NADH dehydrogenase [ubiquinone] 1 beta subcomplex subunit 11, mitochondrial (NDUFB11), Gallus gallus [A0A8V0X535]

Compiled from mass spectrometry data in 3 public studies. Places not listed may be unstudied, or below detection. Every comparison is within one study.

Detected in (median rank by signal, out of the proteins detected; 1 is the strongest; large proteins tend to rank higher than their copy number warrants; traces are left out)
- liver  #490 of 5300 (1 study)
- brain  #630 of 6300 (1 study)
- DT40 cells  #2500 of 4100 (1 study)